**morc-1 (ATPase morc-1), Caenorhabditis elegans [Q23243]**

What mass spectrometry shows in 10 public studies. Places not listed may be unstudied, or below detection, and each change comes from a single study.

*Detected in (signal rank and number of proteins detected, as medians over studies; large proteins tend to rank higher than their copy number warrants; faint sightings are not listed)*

gonad: no. 810 of 2500 (1 study)
whole organism: no. 1200 of 4000 (2 studies, 200 to 2300)
whole animal: no. 2400 of 5500 (2 studies, 2400 to 2500)
young adult: no. 2400 of 5200 (2 studies, 2300 to 2500)
whole body: no. 2700 of 5300 (2 studies, 2400 to 3000)
L4 larva: no. 3000 of 6000 (1 study)

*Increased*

insoluble protein aggregates from Caenorhabditis elegans; day 6 vs day 0, wild type: 1.6-fold (n=3)

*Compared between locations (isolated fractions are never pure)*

Caenorhabditis elegans; gonad vs intestine, single-worm tissue: quantified only in gonad, 1 worm (n=6)
Caenorhabditis elegans; gonad vs intestine, tissue pooled from five worms: quantified only in gonad, 5 worms (n=4)